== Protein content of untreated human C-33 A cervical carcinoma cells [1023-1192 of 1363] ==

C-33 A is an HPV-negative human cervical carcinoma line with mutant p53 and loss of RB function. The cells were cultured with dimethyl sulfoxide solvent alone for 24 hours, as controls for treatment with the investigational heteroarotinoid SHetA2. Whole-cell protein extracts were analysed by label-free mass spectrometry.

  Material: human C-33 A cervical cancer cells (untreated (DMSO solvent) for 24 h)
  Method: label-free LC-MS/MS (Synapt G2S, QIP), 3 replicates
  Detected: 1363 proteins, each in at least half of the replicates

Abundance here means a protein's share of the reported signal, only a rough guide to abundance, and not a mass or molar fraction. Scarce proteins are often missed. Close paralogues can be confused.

{"rank": 1023, "gene_name": "MARCKSL1", "protein_id": "P49006", "protein_name": "MARCKS-related protein", "abundance (ppm)": 110, "found_in": "3/3"}
{"rank": 1024, "gene_name": "PFKM", "protein_id": "P08237", "protein_name": "ATP-dependent 6-phosphofructokinase, muscle type", "abundance (ppm)": 110, "found_in": "3/3"}
{"rank": 1025, "gene_name": "TPD52", "protein_id": "P55327", "protein_name": "Tumor protein D52", "abundance (ppm)": 110, "found_in": "3/3"}
{"rank": 1026, "gene_name": "NCAPD2", "protein_id": "Q15021", "protein_name": "Condensin complex subunit 1", "abundance (ppm)": 110, "found_in": "2/3"}
{"rank": 1027, "gene_name": "AIMP2", "protein_id": "Q13155", "protein_name": "Aminoacyl tRNA synthase complex-interacting multifunctional protein 2", "abundance (ppm)": 110, "found_in": "3/3"}
{"rank": 1028, "gene_name": "RAB39B", "protein_id": "Q96DA2", "protein_name": "Ras-related protein Rab-39B", "abundance (ppm)": 110, "found_in": "2/3"}
{"rank": 1029, "gene_name": "AAMP", "protein_id": "Q13685", "protein_name": "Angio-associated migratory cell protein", "abundance (ppm)": 110, "found_in": "3/3"}
{"rank": 1030, "gene_name": "RFC4", "protein_id": "P35249", "protein_name": "Replication factor C subunit 4", "abundance (ppm)": 110, "found_in": "3/3"}
{"rank": 1031, "gene_name": "MAD2L1", "protein_id": "Q13257", "protein_name": "Mitotic spindle assembly checkpoint protein MAD2A", "abundance (ppm)": 110, "found_in": "2/3"}
{"rank": 1032, "gene_name": "CSNK2B", "protein_id": "P67870", "protein_name": "Casein kinase II subunit beta", "abundance (ppm)": 110, "found_in": "3/3"}
{"rank": 1033, "gene_name": "UCK2", "protein_id": "Q9BZX2", "protein_name": "Uridine-cytidine kinase 2", "abundance (ppm)": 110, "found_in": "3/3"}
{"rank": 1034, "gene_name": "TNPO2", "protein_id": "O14787", "protein_name": "Transportin-2", "abundance (ppm)": 110, "found_in": "3/3"}
{"rank": 1035, "gene_name": "PBDC1", "protein_id": "Q9BVG4", "protein_name": "Protein PBDC1", "abundance (ppm)": 110, "found_in": "3/3"}
{"rank": 1036, "gene_name": "HMGB3", "protein_id": "O15347", "protein_name": "High mobility group protein B3", "abundance (ppm)": 110, "found_in": "2/3"}
{"rank": 1037, "gene_name": "CSK", "protein_id": "P41240", "protein_name": "Tyrosine-protein kinase CSK", "abundance (ppm)": 110, "found_in": "3/3"}
{"rank": 1038, "gene_name": "RAB10", "protein_id": "P61026", "protein_name": "Ras-related protein Rab-10", "abundance (ppm)": 110, "found_in": "3/3"}
{"rank": 1039, "gene_name": "CPSF6", "protein_id": "Q16630", "protein_name": "Cleavage and polyadenylation specificity factor subunit 6", "abundance (ppm)": 110, "found_in": "2/3"}
{"rank": 1040, "gene_name": "PSMD14", "protein_id": "O00487", "protein_name": "26S proteasome non-ATPase regulatory subunit 14", "abundance (ppm)": 110, "found_in": "3/3"}
{"rank": 1041, "gene_name": "NAXE", "protein_id": "Q8NCW5", "protein_name": "NAD(P)H-hydrate epimerase", "abundance (ppm)": 110, "found_in": "3/3"}
{"rank": 1042, "gene_name": "MTA3", "protein_id": "Q9BTC8", "protein_name": "Metastasis-associated protein MTA3", "abundance (ppm)": 110, "found_in": "3/3"}
{"rank": 1043, "gene_name": "USP39", "protein_id": "Q53GS9", "protein_name": "Ubiquitin carboxyl-terminal hydrolase 39", "abundance (ppm)": 110, "found_in": "2/3"}
{"rank": 1044, "gene_name": "ARPC5", "protein_id": "O15511", "protein_name": "Actin-related protein 2/3 complex subunit 5", "abundance (ppm)": 110, "found_in": "3/3"}
{"rank": 1045, "gene_name": "PICALM", "protein_id": "Q13492", "protein_name": "Phosphatidylinositol-binding clathrin assembly protein", "abundance (ppm)": 110, "found_in": "3/3"}
{"rank": 1046, "gene_name": "SORD", "protein_id": "Q00796", "protein_name": "Sorbitol dehydrogenase", "abundance (ppm)": 110, "found_in": "2/3"}
{"rank": 1047, "gene_name": "KPNA3", "protein_id": "O00505", "protein_name": "Importin subunit alpha-4", "abundance (ppm)": 110, "found_in": "3/3"}
{"rank": 1048, "gene_name": "EIF2AK2", "protein_id": "P19525", "protein_name": "Interferon-induced, double-stranded RNA-activated protein kinase", "abundance (ppm)": 110, "found_in": "3/3"}
{"rank": 1049, "gene_name": "MCMBP", "protein_id": "Q9BTE3", "protein_name": "Mini-chromosome maintenance complex-binding protein", "abundance (ppm)": 110, "found_in": "3/3"}
{"rank": 1050, "gene_name": "APEH", "protein_id": "P13798", "protein_name": "Acylamino-acid-releasing enzyme", "abundance (ppm)": 110, "found_in": "3/3"}
{"rank": 1051, "gene_name": "PSMG1", "protein_id": "O95456", "protein_name": "Proteasome assembly chaperone 1", "abundance (ppm)": 110, "found_in": "2/3"}
{"rank": 1052, "gene_name": "SPR", "protein_id": "P35270", "protein_name": "Sepiapterin reductase", "abundance (ppm)": 110, "found_in": "3/3"}
{"rank": 1053, "gene_name": "ERLIN1", "protein_id": "O75477", "protein_name": "Erlin-1", "abundance (ppm)": 110, "found_in": "2/3"}
{"rank": 1054, "gene_name": "TOMM34", "protein_id": "Q15785", "protein_name": "Mitochondrial import receptor subunit TOM34", "abundance (ppm)": 110, "found_in": "3/3"}
{"rank": 1055, "gene_name": "SNRNP40", "protein_id": "Q96DI7", "protein_name": "U5 small nuclear ribonucleoprotein 40 kDa protein", "abundance (ppm)": 110, "found_in": "3/3"}
{"rank": 1056, "gene_name": "THUMPD3", "protein_id": "Q9BV44", "protein_name": "tRNA (guanine(6)-N(2))-methyltransferase THUMP3", "abundance (ppm)": 100, "found_in": "2/3"}
{"rank": 1057, "gene_name": "UBE2L5", "protein_id": "A0A1B0GUS4", "protein_name": "Ubiquitin-conjugating enzyme E2 L5", "abundance (ppm)": 100, "found_in": "3/3"}
{"rank": 1058, "gene_name": "HSPB1", "protein_id": "P04792", "protein_name": "Heat shock protein beta-1", "abundance (ppm)": 100, "found_in": "3/3"}
{"rank": 1059, "gene_name": "PRPF4", "protein_id": "O43172", "protein_name": "U4/U6 small nuclear ribonucleoprotein Prp4", "abundance (ppm)": 100, "found_in": "3/3"}
{"rank": 1060, "gene_name": "STUB1", "protein_id": "Q9UNE7", "protein_name": "E3 ubiquitin-protein ligase CHIP", "abundance (ppm)": 100, "found_in": "3/3"}
{"rank": 1061, "gene_name": "KPNA1", "protein_id": "P52294", "protein_name": "Importin subunit alpha-5", "abundance (ppm)": 100, "found_in": "3/3"}
{"rank": 1062, "gene_name": "CSTF3", "protein_id": "Q12996", "protein_name": "Cleavage stimulation factor subunit 3", "abundance (ppm)": 100, "found_in": "2/3"}
{"rank": 1063, "gene_name": "ATP6V1A", "protein_id": "P38606", "protein_name": "V-type proton ATPase catalytic subunit A", "abundance (ppm)": 100, "found_in": "3/3"}
{"rank": 1064, "gene_name": "NOSIP", "protein_id": "Q9Y314", "protein_name": "Nitric oxide synthase-interacting protein", "abundance (ppm)": 100, "found_in": "2/3"}
{"rank": 1065, "gene_name": "ACP1", "protein_id": "P24666", "protein_name": "Low molecular weight phosphotyrosine protein phosphatase", "abundance (ppm)": 100, "found_in": "3/3"}
{"rank": 1066, "gene_name": "SNRPG", "protein_id": "P62308", "protein_name": "Small nuclear ribonucleoprotein G", "abundance (ppm)": 100, "found_in": "3/3"}
{"rank": 1067, "gene_name": "KRT2", "protein_id": "P35908", "protein_name": "Keratin, type II cytoskeletal 2 epidermal", "abundance (ppm)": 100, "found_in": "2/3"}
{"rank": 1068, "gene_name": "ALYREF", "protein_id": "Q86V81", "protein_name": "THO complex subunit 4", "abundance (ppm)": 99, "found_in": "3/3"}
{"rank": 1069, "gene_name": "MSH2", "protein_id": "P43246", "protein_name": "DNA mismatch repair protein Msh2", "abundance (ppm)": 99, "found_in": "3/3"}
{"rank": 1070, "gene_name": "LCP1", "protein_id": "P13796", "protein_name": "Plastin-2", "abundance (ppm)": 99, "found_in": "2/3"}
{"rank": 1071, "gene_name": "PLAA", "protein_id": "Q9Y263", "protein_name": "Phospholipase A-2-activating protein", "abundance (ppm)": 99, "found_in": "2/3"}
{"rank": 1072, "gene_name": "GSS", "protein_id": "P48637", "protein_name": "Glutathione synthetase", "abundance (ppm)": 99, "found_in": "3/3"}
{"rank": 1073, "gene_name": "TCEA2", "protein_id": "Q15560", "protein_name": "Transcription elongation factor A protein 2", "abundance (ppm)": 99, "found_in": "3/3"}
{"rank": 1074, "gene_name": "CPOX", "protein_id": "P36551", "protein_name": "Oxygen-dependent coproporphyrinogen-III oxidase, mitochondrial", "abundance (ppm)": 98, "found_in": "3/3"}
{"rank": 1075, "gene_name": "WBP11", "protein_id": "Q9Y2W2", "protein_name": "WW domain-binding protein 11", "abundance (ppm)": 98, "found_in": "3/3"}
{"rank": 1076, "gene_name": "SH3BGRL3", "protein_id": "Q9H299", "protein_name": "SH3 domain-binding glutamic acid-rich-like protein 3", "abundance (ppm)": 98, "found_in": "3/3"}
{"rank": 1077, "gene_name": "CPNE9", "protein_id": "Q8IYJ1", "protein_name": "Copine-9", "abundance (ppm)": 98, "found_in": "3/3"}
{"rank": 1078, "gene_name": "AIMP1", "protein_id": "Q12904", "protein_name": "Aminoacyl tRNA synthase complex-interacting multifunctional protein 1", "abundance (ppm)": 97, "found_in": "3/3"}
{"rank": 1079, "gene_name": "GNB2", "protein_id": "P62879", "protein_name": "Guanine nucleotide-binding protein G(I)/G(S)/G(T) subunit beta-2", "abundance (ppm)": 97, "found_in": "3/3"}
{"rank": 1080, "gene_name": "TMPO", "protein_id": "P42166", "protein_name": "Lamina-associated polypeptide 2, isoform alpha", "abundance (ppm)": 97, "found_in": "3/3"}
{"rank": 1081, "gene_name": "FXR1", "protein_id": "P51114", "protein_name": "RNA-binding protein FXR1", "abundance (ppm)": 96, "found_in": "3/3"}
{"rank": 1082, "gene_name": "UFD1", "protein_id": "Q92890", "protein_name": "Ubiquitin recognition factor in ER-associated degradation protein 1", "abundance (ppm)": 96, "found_in": "3/3"}
{"rank": 1083, "gene_name": "USP10", "protein_id": "Q14694", "protein_name": "Ubiquitin carboxyl-terminal hydrolase 10", "abundance (ppm)": 96, "found_in": "3/3"}
{"rank": 1084, "gene_name": "PRPF31", "protein_id": "Q8WWY3", "protein_name": "U4/U6 small nuclear ribonucleoprotein Prp31", "abundance (ppm)": 95, "found_in": "2/3"}
{"rank": 1085, "gene_name": "SNRPA", "protein_id": "P09012", "protein_name": "U1 small nuclear ribonucleoprotein A", "abundance (ppm)": 95, "found_in": "2/3"}
{"rank": 1086, "gene_name": "RAB1C", "protein_id": "Q92928", "protein_name": "Putative Ras-related protein Rab-1C", "abundance (ppm)": 95, "found_in": "2/3"}
{"rank": 1087, "gene_name": "ARL3", "protein_id": "P36405", "protein_name": "ADP-ribosylation factor-like protein 3", "abundance (ppm)": 94, "found_in": "3/3"}
{"rank": 1088, "gene_name": "U2AF1", "protein_id": "Q01081", "protein_name": "Splicing factor U2AF 35 kDa subunit", "abundance (ppm)": 94, "found_in": "2/3"}
{"rank": 1089, "gene_name": "DNAAF5", "protein_id": "Q86Y56", "protein_name": "Dynein axonemal assembly factor 5", "abundance (ppm)": 94, "found_in": "3/3"}
{"rank": 1090, "gene_name": "COPS3", "protein_id": "Q9UNS2", "protein_name": "COP9 signalosome complex subunit 3", "abundance (ppm)": 93, "found_in": "2/3"}
{"rank": 1091, "gene_name": "HYOU1", "protein_id": "Q9Y4L1", "protein_name": "Hypoxia up-regulated protein 1", "abundance (ppm)": 93, "found_in": "2/3"}
{"rank": 1092, "gene_name": "NOC3L", "protein_id": "Q8WTT2", "protein_name": "Nucleolar complex protein 3 homolog", "abundance (ppm)": 92, "found_in": "3/3"}
{"rank": 1093, "gene_name": "PAK2", "protein_id": "Q13177", "protein_name": "Serine/threonine-protein kinase PAK 2", "abundance (ppm)": 91, "found_in": "2/3"}
{"rank": 1094, "gene_name": "CRNKL1", "protein_id": "Q9BZJ0", "protein_name": "Crooked neck-like protein 1", "abundance (ppm)": 91, "found_in": "2/3"}
{"rank": 1095, "gene_name": "RAB37", "protein_id": "Q96AX2", "protein_name": "Ras-related protein Rab-37", "abundance (ppm)": 91, "found_in": "2/3"}
{"rank": 1096, "gene_name": "PFKL", "protein_id": "P17858", "protein_name": "ATP-dependent 6-phosphofructokinase, liver type", "abundance (ppm)": 91, "found_in": "2/3"}
{"rank": 1097, "gene_name": "PABPN1", "protein_id": "Q86U42", "protein_name": "Polyadenylate-binding protein 2", "abundance (ppm)": 90, "found_in": "2/3"}
{"rank": 1098, "gene_name": "RBM17", "protein_id": "Q96I25", "protein_name": "Splicing factor 45", "abundance (ppm)": 90, "found_in": "3/3"}
{"rank": 1099, "gene_name": "DHX8", "protein_id": "Q14562", "protein_name": "ATP-dependent RNA helicase DHX8", "abundance (ppm)": 90, "found_in": "2/3"}
{"rank": 1100, "gene_name": "CPNE2", "protein_id": "Q96FN4", "protein_name": "Copine-2", "abundance (ppm)": 90, "found_in": "3/3"}
{"rank": 1101, "gene_name": "NAT10", "protein_id": "Q9H0A0", "protein_name": "RNA cytidine acetyltransferase", "abundance (ppm)": 88, "found_in": "2/3"}
{"rank": 1102, "gene_name": "SAE1", "protein_id": "Q9UBE0", "protein_name": "SUMO-activating enzyme subunit 1", "abundance (ppm)": 88, "found_in": "2/3"}
{"rank": 1103, "gene_name": "CALU", "protein_id": "O43852", "protein_name": "Calumenin", "abundance (ppm)": 88, "found_in": "3/3"}
{"rank": 1104, "gene_name": "COPS2", "protein_id": "P61201", "protein_name": "COP9 signalosome complex subunit 2", "abundance (ppm)": 87, "found_in": "2/3"}
{"rank": 1105, "gene_name": "GNB4", "protein_id": "Q9HAV0", "protein_name": "Guanine nucleotide-binding protein subunit beta-4", "abundance (ppm)": 87, "found_in": "3/3"}
{"rank": 1106, "gene_name": "ARPC1B", "protein_id": "O15143", "protein_name": "Actin-related protein 2/3 complex subunit 1B", "abundance (ppm)": 86, "found_in": "2/3"}
{"rank": 1107, "gene_name": "RFC5", "protein_id": "P40937", "protein_name": "Replication factor C subunit 5", "abundance (ppm)": 86, "found_in": "3/3"}
{"rank": 1108, "gene_name": "IDH2", "protein_id": "P48735", "protein_name": "Isocitrate dehydrogenase [NADP], mitochondrial", "abundance (ppm)": 86, "found_in": "2/3"}
{"rank": 1109, "gene_name": "GNAO1", "protein_id": "P09471", "protein_name": "Guanine nucleotide-binding protein G(o) subunit alpha", "abundance (ppm)": 86, "found_in": "2/3"}
{"rank": 1110, "gene_name": "OGA", "protein_id": "O60502", "protein_name": "Protein O-GlcNAcase", "abundance (ppm)": 86, "found_in": "2/3"}
{"rank": 1111, "gene_name": "GNA13", "protein_id": "Q14344", "protein_name": "Guanine nucleotide-binding protein subunit alpha-13", "abundance (ppm)": 86, "found_in": "2/3"}
{"rank": 1112, "gene_name": "COTL1", "protein_id": "Q14019", "protein_name": "Coactosin-like protein", "abundance (ppm)": 85, "found_in": "3/3"}
{"rank": 1113, "gene_name": "EXOSC10", "protein_id": "Q01780", "protein_name": "Exosome complex component 10", "abundance (ppm)": 85, "found_in": "2/3"}
{"rank": 1114, "gene_name": "SEC24C", "protein_id": "P53992", "protein_name": "Protein transport protein Sec24C", "abundance (ppm)": 85, "found_in": "3/3"}
{"rank": 1115, "gene_name": "PRPSAP2", "protein_id": "O60256", "protein_name": "Phosphoribosyl pyrophosphate synthase-associated protein 2", "abundance (ppm)": 85, "found_in": "3/3"}
{"rank": 1116, "gene_name": "RAB3C", "protein_id": "Q96E17", "protein_name": "Ras-related protein Rab-3C", "abundance (ppm)": 84, "found_in": "3/3"}
{"rank": 1117, "gene_name": "CSNK1A1L", "protein_id": "Q8N752", "protein_name": "Casein kinase I isoform alpha-like", "abundance (ppm)": 84, "found_in": "3/3"}
{"rank": 1118, "gene_name": "KIF2C", "protein_id": "Q99661", "protein_name": "Kinesin-like protein KIF2C", "abundance (ppm)": 84, "found_in": "2/3"}
{"rank": 1119, "gene_name": "MAPK3", "protein_id": "P27361", "protein_name": "Mitogen-activated protein kinase 3", "abundance (ppm)": 83, "found_in": "2/3"}
{"rank": 1120, "gene_name": "SEPTIN2", "protein_id": "Q15019", "protein_name": "Septin-2", "abundance (ppm)": 83, "found_in": "2/3"}
{"rank": 1121, "gene_name": "LRRC40", "protein_id": "Q9H9A6", "protein_name": "Leucine-rich repeat-containing protein 40", "abundance (ppm)": 83, "found_in": "3/3"}
{"rank": 1122, "gene_name": "RAB8B", "protein_id": "Q92930", "protein_name": "Ras-related protein Rab-8B", "abundance (ppm)": 82, "found_in": "2/3"}
{"rank": 1123, "gene_name": "PPIH", "protein_id": "O43447", "protein_name": "Peptidyl-prolyl cis-trans isomerase H", "abundance (ppm)": 82, "found_in": "3/3"}
{"rank": 1124, "gene_name": "DCTN1", "protein_id": "Q14203", "protein_name": "Dynactin subunit 1", "abundance (ppm)": 82, "found_in": "2/3"}
{"rank": 1125, "gene_name": "NCKAP1", "protein_id": "Q9Y2A7", "protein_name": "Nck-associated protein 1", "abundance (ppm)": 82, "found_in": "2/3"}
{"rank": 1126, "gene_name": "POLR1C", "protein_id": "O15160", "protein_name": "DNA-directed RNA polymerases I and III subunit RPAC1", "abundance (ppm)": 82, "found_in": "2/3"}
{"rank": 1127, "gene_name": "NOB1", "protein_id": "Q9ULX3", "protein_name": "RNA-binding protein NOB1", "abundance (ppm)": 81, "found_in": "2/3"}
{"rank": 1128, "gene_name": "KPNA5", "protein_id": "O15131", "protein_name": "Importin subunit alpha-6", "abundance (ppm)": 81, "found_in": "3/3"}
{"rank": 1129, "gene_name": "CIAPIN1", "protein_id": "Q6FI81", "protein_name": "Anamorsin", "abundance (ppm)": 81, "found_in": "3/3"}
{"rank": 1130, "gene_name": "PSMD7", "protein_id": "P51665", "protein_name": "26S proteasome non-ATPase regulatory subunit 7", "abundance (ppm)": 81, "found_in": "2/3"}
{"rank": 1131, "gene_name": "LASP1", "protein_id": "Q14847", "protein_name": "LIM and SH3 domain protein 1", "abundance (ppm)": 81, "found_in": "2/3"}
{"rank": 1132, "gene_name": "UROD", "protein_id": "P06132", "protein_name": "Uroporphyrinogen decarboxylase", "abundance (ppm)": 80, "found_in": "3/3"}
{"rank": 1133, "gene_name": "PSIP1", "protein_id": "O75475", "protein_name": "PC4 and SFRS1-interacting protein", "abundance (ppm)": 80, "found_in": "2/3"}
{"rank": 1134, "gene_name": "RHOA", "protein_id": "P61586", "protein_name": "Transforming protein RhoA", "abundance (ppm)": 80, "found_in": "2/3"}
{"rank": 1135, "gene_name": "CMPK1", "protein_id": "P30085", "protein_name": "UMP-CMP kinase", "abundance (ppm)": 80, "found_in": "3/3"}
{"rank": 1136, "gene_name": "NUP160", "protein_id": "Q12769", "protein_name": "Nuclear pore complex protein Nup160", "abundance (ppm)": 79, "found_in": "2/3"}
{"rank": 1137, "gene_name": "KPNA4", "protein_id": "O00629", "protein_name": "Importin subunit alpha-3", "abundance (ppm)": 79, "found_in": "2/3"}
{"rank": 1138, "gene_name": "PTPDC1", "protein_id": "A2A3K4", "protein_name": "Protein tyrosine phosphatase domain-containing protein 1", "abundance (ppm)": 79, "found_in": "2/3"}
{"rank": 1139, "gene_name": "RAB3D", "protein_id": "O95716", "protein_name": "Ras-related protein Rab-3D", "abundance (ppm)": 79, "found_in": "2/3"}
{"rank": 1140, "gene_name": "RAB3A", "protein_id": "P20336", "protein_name": "Ras-related protein Rab-3A", "abundance (ppm)": 79, "found_in": "2/3"}
{"rank": 1141, "gene_name": "ALDH18A1", "protein_id": "P54886", "protein_name": "Delta-1-pyrroline-5-carboxylate synthase", "abundance (ppm)": 78, "found_in": "2/3"}
{"rank": 1142, "gene_name": "DDX47", "protein_id": "Q9H0S4", "protein_name": "Probable ATP-dependent RNA helicase DDX47", "abundance (ppm)": 77, "found_in": "3/3"}
{"rank": 1143, "gene_name": "EML4", "protein_id": "Q9HC35", "protein_name": "Echinoderm microtubule-associated protein-like 4", "abundance (ppm)": 77, "found_in": "2/3"}
{"rank": 1144, "gene_name": "WDR77", "protein_id": "Q9BQA1", "protein_name": "Methylosome protein WDR77", "abundance (ppm)": 77, "found_in": "2/3"}
{"rank": 1145, "gene_name": "CTNND1", "protein_id": "O60716", "protein_name": "Catenin delta-1", "abundance (ppm)": 77, "found_in": "2/3"}
{"rank": 1146, "gene_name": "CSNK1A1", "protein_id": "P48729", "protein_name": "Casein kinase I isoform alpha", "abundance (ppm)": 77, "found_in": "3/3"}
{"rank": 1147, "gene_name": "GBE1", "protein_id": "Q04446", "protein_name": "1,4-alpha-glucan-branching enzyme", "abundance (ppm)": 77, "found_in": "2/3"}
{"rank": 1148, "gene_name": "RAB8A", "protein_id": "P61006", "protein_name": "Ras-related protein Rab-8A", "abundance (ppm)": 76, "found_in": "2/3"}
{"rank": 1149, "gene_name": "RAB1A", "protein_id": "P62820", "protein_name": "Ras-related protein Rab-1A", "abundance (ppm)": 76, "found_in": "2/3"}
{"rank": 1150, "gene_name": "GNAS", "protein_id": "Q5JWF2", "protein_name": "Guanine nucleotide-binding protein G(s) subunit alpha isoforms XLas", "abundance (ppm)": 76, "found_in": "2/3"}
{"rank": 1151, "gene_name": "SLC25A4", "protein_id": "P12235", "protein_name": "ADP/ATP translocase 1", "abundance (ppm)": 75, "found_in": "2/3"}
{"rank": 1152, "gene_name": "SNRPF", "protein_id": "P62306", "protein_name": "Small nuclear ribonucleoprotein F", "abundance (ppm)": 75, "found_in": "2/3"}
{"rank": 1153, "gene_name": "PLCG1", "protein_id": "P19174", "protein_name": "1-phosphatidylinositol 4,5-bisphosphate phosphodiesterase gamma-1", "abundance (ppm)": 75, "found_in": "2/3"}
{"rank": 1154, "gene_name": "RAP1BL", "protein_id": "A6NIZ1", "protein_name": "Ras-related protein Rap-1b-like protein", "abundance (ppm)": 75, "found_in": "3/3"}
{"rank": 1155, "gene_name": "RBM12", "protein_id": "Q9NTZ6", "protein_name": "RNA-binding protein 12", "abundance (ppm)": 75, "found_in": "2/3"}
{"rank": 1156, "gene_name": "DCTPP1", "protein_id": "Q9H773", "protein_name": "dCTP pyrophosphatase 1", "abundance (ppm)": 74, "found_in": "3/3"}
{"rank": 1157, "gene_name": "NIFK", "protein_id": "Q9BYG3", "protein_name": "MKI67 FHA domain-interacting nucleolar phosphoprotein", "abundance (ppm)": 74, "found_in": "3/3"}
{"rank": 1158, "gene_name": "AASDHPPT", "protein_id": "Q9NRN7", "protein_name": "L-aminoadipate-semialdehyde dehydrogenase-phosphopantetheinyl transferase", "abundance (ppm)": 74, "found_in": "3/3"}
{"rank": 1159, "gene_name": "SMU1", "protein_id": "Q2TAY7", "protein_name": "WD40 repeat-containing protein SMU1", "abundance (ppm)": 73, "found_in": "2/3"}
{"rank": 1160, "gene_name": "DDX56", "protein_id": "Q9NY93", "protein_name": "Probable ATP-dependent RNA helicase DDX56", "abundance (ppm)": 73, "found_in": "3/3"}
{"rank": 1161, "gene_name": "DTYMK", "protein_id": "P23919", "protein_name": "Thymidylate kinase", "abundance (ppm)": 73, "found_in": "2/3"}
{"rank": 1162, "gene_name": "COA7", "protein_id": "Q96BR5", "protein_name": "Cytochrome c oxidase assembly factor 7", "abundance (ppm)": 73, "found_in": "2/3"}
{"rank": 1163, "gene_name": "RAP1B", "protein_id": "P61224", "protein_name": "Ras-related protein Rap-1b", "abundance (ppm)": 73, "found_in": "3/3"}
{"rank": 1164, "gene_name": "C11orf98", "protein_id": "E9PRG8", "protein_name": "Uncharacterized protein C11orf98", "abundance (ppm)": 71, "found_in": "3/3"}
{"rank": 1165, "gene_name": "RAB4A", "protein_id": "P20338", "protein_name": "Ras-related protein Rab-4A", "abundance (ppm)": 71, "found_in": "2/3"}
{"rank": 1166, "gene_name": "RAB30", "protein_id": "Q15771", "protein_name": "Ras-related protein Rab-30", "abundance (ppm)": 71, "found_in": "2/3"}
{"rank": 1167, "gene_name": "RAB4B", "protein_id": "P61018", "protein_name": "Ras-related protein Rab-4B", "abundance (ppm)": 71, "found_in": "2/3"}
{"rank": 1168, "gene_name": "CDK2", "protein_id": "P24941", "protein_name": "Cyclin-dependent kinase 2", "abundance (ppm)": 71, "found_in": "2/3"}
{"rank": 1169, "gene_name": "DHX16", "protein_id": "O60231", "protein_name": "Pre-mRNA-splicing factor ATP-dependent RNA helicase DHX16", "abundance (ppm)": 71, "found_in": "2/3"}
{"rank": 1170, "gene_name": "BAX", "protein_id": "Q07812", "protein_name": "Apoptosis regulator BAX", "abundance (ppm)": 71, "found_in": "3/3"}
{"rank": 1171, "gene_name": "THOC3", "protein_id": "Q96J01", "protein_name": "THO complex subunit 3", "abundance (ppm)": 71, "found_in": "3/3"}
{"rank": 1172, "gene_name": "SCAF4", "protein_id": "O95104", "protein_name": "SR-related and CTD-associated factor 4", "abundance (ppm)": 71, "found_in": "2/3"}
{"rank": 1173, "gene_name": "HARS2", "protein_id": "P49590", "protein_name": "Histidine--tRNA ligase, mitochondrial", "abundance (ppm)": 71, "found_in": "3/3"}
{"rank": 1174, "gene_name": "MTAP", "protein_id": "Q13126", "protein_name": "S-methyl-5'-thioadenosine phosphorylase", "abundance (ppm)": 70, "found_in": "2/3"}
{"rank": 1175, "gene_name": "PNN", "protein_id": "Q9H307", "protein_name": "Pinin", "abundance (ppm)": 70, "found_in": "2/3"}
{"rank": 1176, "gene_name": "VPS29", "protein_id": "Q9UBQ0", "protein_name": "Vacuolar protein sorting-associated protein 29", "abundance (ppm)": 70, "found_in": "2/3"}
{"rank": 1177, "gene_name": "RPA2", "protein_id": "P15927", "protein_name": "Replication protein A 32 kDa subunit", "abundance (ppm)": 70, "found_in": "2/3"}
{"rank": 1178, "gene_name": "MAT1A", "protein_id": "Q00266", "protein_name": "S-adenosylmethionine synthase isoform type-1", "abundance (ppm)": 70, "found_in": "2/3"}
{"rank": 1179, "gene_name": "KLC1", "protein_id": "Q07866", "protein_name": "Kinesin light chain 1", "abundance (ppm)": 69, "found_in": "2/3"}
{"rank": 1180, "gene_name": "BRIX1", "protein_id": "Q8TDN6", "protein_name": "Ribosome biogenesis protein BRX1 homolog", "abundance (ppm)": 69, "found_in": "2/3"}
{"rank": 1181, "gene_name": "RPRD1B", "protein_id": "Q9NQG5", "protein_name": "Regulation of nuclear pre-mRNA domain-containing protein 1B", "abundance (ppm)": 69, "found_in": "2/3"}
{"rank": 1182, "gene_name": "BAG2", "protein_id": "O95816", "protein_name": "BAG family molecular chaperone regulator 2", "abundance (ppm)": 69, "found_in": "3/3"}
{"rank": 1183, "gene_name": "UBE2D3", "protein_id": "P61077", "protein_name": "Ubiquitin-conjugating enzyme E2 D3", "abundance (ppm)": 69, "found_in": "2/3"}
{"rank": 1184, "gene_name": "AKR7A2", "protein_id": "O43488", "protein_name": "Aflatoxin B1 aldehyde reductase member 2", "abundance (ppm)": 69, "found_in": "2/3"}
{"rank": 1185, "gene_name": "TAGLN2", "protein_id": "P37802", "protein_name": "Transgelin-2", "abundance (ppm)": 69, "found_in": "3/3"}
{"rank": 1186, "gene_name": "LETM1", "protein_id": "O95202", "protein_name": "Mitochondrial proton/calcium exchanger protein", "abundance (ppm)": 68, "found_in": "2/3"}
{"rank": 1187, "gene_name": "ELOC", "protein_id": "Q15369", "protein_name": "Elongin-C", "abundance (ppm)": 68, "found_in": "2/3"}
{"rank": 1188, "gene_name": "DPYSL2", "protein_id": "Q16555", "protein_name": "Dihydropyrimidinase-related protein 2", "abundance (ppm)": 68, "found_in": "3/3"}
{"rank": 1189, "gene_name": "TSN", "protein_id": "Q15631", "protein_name": "Translin", "abundance (ppm)": 67, "found_in": "2/3"}
{"rank": 1190, "gene_name": "CDK3", "protein_id": "Q00526", "protein_name": "Cyclin-dependent kinase 3", "abundance (ppm)": 67, "found_in": "2/3"}
{"rank": 1191, "gene_name": "CDC5L", "protein_id": "Q99459", "protein_name": "Cell division cycle 5-like protein", "abundance (ppm)": 66, "found_in": "2/3"}
{"rank": 1192, "gene_name": "DCTN2", "protein_id": "Q13561", "protein_name": "Dynactin subunit 2", "abundance (ppm)": 66, "found_in": "2/3"}